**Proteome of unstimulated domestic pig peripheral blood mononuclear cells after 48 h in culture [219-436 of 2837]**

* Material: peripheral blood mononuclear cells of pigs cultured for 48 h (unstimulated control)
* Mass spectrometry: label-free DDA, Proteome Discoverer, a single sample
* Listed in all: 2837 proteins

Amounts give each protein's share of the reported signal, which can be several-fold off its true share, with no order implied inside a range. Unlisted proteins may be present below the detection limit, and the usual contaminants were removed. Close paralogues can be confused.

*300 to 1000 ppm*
* ACTL6A – ACTL6A HGNC Symbol
* ADD3 – ADD3 HGNC Symbol
* ALDH2
* ANKRD44 – ANKRD44 HumanOrth
* ANP32B – ANP32B HGNC Symbol
* API5 – API5 HGNC Symbol
* ARF1
* ARHGAP4 – ARHGAP4 HGNC Symbol
* ARHGEF1 – ARHGEF1 HGNC Symbol
* ARPC3
* ATP1A1 – ATP1A1 HumanOrth
* ATP6V1A – ATP6V1A HGNC Symbol
* ATP6V1B2 – ATP6V1B2 HumanOrth
* CA2 – CA2 HGNC Symbol
* CAND1 – CAND1 HumanOrth
* CANX – CANX HGNC Symbol
* CAPN1
* CAPNS1
* CAPZA1 – CAPZA1 HGNC Symbol
* CBX3 – CBX3 HGNC Symbol
* CCAR2 – CCAR2 HGNC Symbol
* CDC37
* CDC42
* CHD4
* CNN2 – CNN2 HGNC Symbol
* COMT – COMT HGNC Symbol
* CORO1C – CORO1C HumanOrth
* COX5B – Cytochrome c oxidase subunit 5B, mitochondrial
* CPNE1
* CSK – CSK HGNC Symbol
* CTSH – Pro-cathepsin H
* CTSS – CTSS HGNC Symbol
* CTSW – CTSW HGNC Symbol
* DARS – DARS HGNC Symbol
* DBI
* DDB1 – DDB1 HGNC Symbol
* DDX39B – Spliceosome RNA helicase DDX39B
* DEK – DEK HGNC Symbol
* DHRS2 – DHRS2 HumanOrth
* DHX15 – DHX15 HGNC Symbol
* DIAPH1 – DIAPH1 HGNC Symbol
* DLST
* ECHS1 – ECHS1 HumanOrth
* EEF1B – Elongation factor 1-beta
* EEF1D – EEF1D HumanOrth
* EFHD2 – EFHD2 HGNC Symbol
* EFTUD2 – EFTUD2 HGNC Symbol
* EIF4A1
* ELAVL1
* EPRS – EPRS HGNC Symbol
* ERH
* ESD
* ESYT1 – ESYT1 HGNC Symbol
* ETFA
* ETFB – Electron transfer flavoprotein subunit beta
* ETHE1 – ETHE1 HGNC Symbol
* FAM175B – FAM175B HGNC Symbol
* FAM206A – FAM206A HGNC Symbol
* FASN
* FERMT3 – FERMT3 HGNC Symbol
* FH – Fumarate hydratase, mitochondrial
* FKBP4 – FKBP4 HGNC Symbol
* FMNL1 – FMNL1 HGNC Symbol
* FSCN1 – FSCN1 HumanOrth
* GALK1 – GALK1 HGNC Symbol
* GDI1 – GDI1 HGNC Symbol
* GMDS – GMDS HGNC Symbol
* GMFG – GMFG HGNC Symbol
* GSR
* HADH
* HADHA – Trifunctional enzyme subunit alpha, mitochondrial
* HADHB – HADHB HGNC Symbol
* HCFC1 – HCFC1 HGNC Symbol
* HIST2H2AB – HIST2H2AB HGNC Symbol
* HMGB2 – HMGB2 HumanOrth
* HNRNPA0 – HNRNPA0 HGNC Symbol
* HNRNPUL1 – HNRNPUL1 HGNC Symbol
* HP1BP3 – HP1BP3 HGNC Symbol
* HSPA1B – HSPA1B HumanOrth
* HSPA4 – HSPA4 HGNC Symbol
* HYOU1 – HYOU1 HGNC Symbol
* IFI30 – Gamma-interferon-inducible-lysosomal thiol reductase
* IL16 – IL16 m-curated
* ILF2 – ILF2 HGNC Symbol
* INPP5D – INPP5D HGNC Symbol
* IQGAP2
* ITGAL – ITGAL UniProtKB Gene Name
* KCTD12 – KCTD12 HGNC Symbol
* KHSRP – KHSRP HGNC Symbol
* LDHB – LDHB HumanOrth
* LDHB – L-lactate dehydrogenase B chain
* LRPPRC – LRPPRC HGNC Symbol
* LTA4H
* LYZ – LYZ HGNC Symbol
* MAPRE1
* MBNL1 – MBNL1 HGNC Symbol
* MMP9
* MNDA – MNDA HGNC Symbol
* MTHFD1 – MTHFD1 HGNC Symbol
* MYO1G – MYO1G HGNC Symbol
* NAPA – NAPA HGNC Symbol
* NARS – NARS HGNC Symbol
* NASP – NASP HGNC Symbol
* NDUFS1 – NDUFS1 HGNC Symbol
* NME2 – Nucleoside diphosphate kinase B
* NOP56 – NOP56 HumanOrth
* NUP210 – NUP210 HGNC Symbol
* NUP93 – NUP93 HGNC Symbol
* OGDH
* PA2G4 – PA2G4 HumanOrth
* PABPC1 – PABPC1 HGNC Symbol
* PAFAH1B1 – PAFAH1B1 HGNC Symbol
* PAK2 – PAK2 HumanOrth
* PCBP2 – PCBP2 HGNC Symbol
* PCNA – PCNA HGNC Symbol
* PDCD6IP – PDCD6IP HGNC Symbol
* PHB – PHB HumanOrth
* PML – PML HGNC Symbol
* PPID – PPID HGNC Symbol
* PPP2R1A
* PRDX3 – PRDX3 HGNC Symbol
* PRDX5 – PRDX5 HGNC Symbol
* PRKAR1A – PRKAR1A HGNC Symbol
* PRMT1 – PRMT1 HGNC Symbol
* PRPF19 – PRPF19 m-curated
* PRPF8 – PRPF8 HGNC Symbol
* PSMA1 – PSMA1 HumanOrth
* PSMA3
* PSMA4 – PSMA4 HGNC Symbol
* PSMA5 – PSMA5 HumanOrth
* PSMA6
* PSMB1 – PSMB1 HGNC Symbol
* PSMC2 – PSMC2 HumanOrth
* PSMD2 – PSMD2 HGNC Symbol
* PTGES3 – PTGES3 HGNC Symbol
* PYGL – PYGL HGNC Symbol
* RALY – RALY HGNC Symbol
* RANBP1 – RANBP1 HGNC Symbol
* RBBP4
* RBM39
* RBMX – RBMX HGNC Symbol
* RCC2 – RCC2 HGNC Symbol
* RPL11 – RPL11 HGNC Symbol
* RPL13 – RPL13 HGNC Symbol
* RPL13A
* RPL18 – RPL18 HumanOrth
* RPL22
* RPL23A
* RPL5 – RPL5 HumanOrth
* RPL7 – RPL7 HumanOrth
* RPL8 – RPL8 HGNC Symbol
* RPL9 – RPL9 HGNC Symbol
* RPLP1 – RPLP1 HumanOrth
* RPN1 – RPN1 HGNC Symbol
* RPS11
* RPS13
* RPS16
* RPS17 – Small ribosomal subunit protein eS17
* RPS19 – RPS19 HumanOrth
* RPS20 – RPS20 HGNC Symbol
* RPS23 – RPS23 HGNC Symbol
* RPS25 – RPS25 HGNC Symbol
* RPS3 – RPS3 HGNC Symbol
* RPS4X – RPS4X m-curated
* RPS6 – RPS6 HGNC Symbol
* RPS7 – RPS7 HGNC Symbol
* RPS8 – RPS8 HGNC Symbol
* RPS9 – RPS9 HGNC Symbol
* RTCB – RTCB HGNC Symbol
* RUVBL2 – RUVBL2 HGNC Symbol
* S100A6 – S100A6 HGNC Symbol
* S100A9
* SAMHD1 – SAMHD1 HumanOrth
* SARS – SARS HGNC Symbol
* SCARB2
* SDHA – Succinate dehydrogenase [ubiquinone] flavoprotein subunit, mitochondrial
* SEPT1 – SEPT1 HumanOrth
* SEPT6 – SEPT6 HGNC Symbol
* SF3A1
* SF3B2 – SF3B2 HGNC Symbol
* SH3KBP1 – SH3KBP1 HGNC Symbol
* SLA – SLA m-curated
* SLC4A1 – SLC4A1 HGNC Symbol
* SLC9A3R1
* SND1 – SND1 HGNC Symbol
* SNRNP200 – SNRNP200 HumanOrth
* SNRPN – SNRPN HGNC Symbol
* SNU13 – SNU13 m-curated
* SRI – SRI HGNC Symbol
* SRRT – SRRT HGNC Symbol
* SRSF2 – SRSF2 HumanOrth
* SRSF7 – SRSF7 HGNC Symbol
* SSH1 – SSH1 HGNC Symbol
* ST13 – ST13 HGNC Symbol
* STAT1 – STAT1 HumanOrth
* STMN1 – Stathmin
* SUCLG2 – SUCLG2 HGNC Symbol
* SUN2 – SUN2 HGNC Symbol
* SYNCRIP – SYNCRIP HGNC Symbol
* THUMPD1 – THUMPD1 HGNC Symbol
* TMOD3
* TPM3
* TPR – TPR HGNC Symbol
* TRA2B – TRA2B HGNC Symbol
* TUFM – TUFM HGNC Symbol
* TWF2 – TWF2 HumanOrth
* TXN
* UBE2I – UBE2I HGNC Symbol
* UMPS – UMPS HGNC Symbol
* UQCRC1 – UQCRC1 HGNC Symbol
* UQCRC2 – UQCRC2 HumanOrth
* URGCP – URGCP HumanOrth
* USP5 – USP5 HGNC Symbol
* VDAC1
* YARS – YARS HGNC Symbol
* YWHAE – YWHAE HumanOrth
* YWHAG – YWHAG HGNC Symbol
* ZAP70 – ZAP70 HGNC Symbol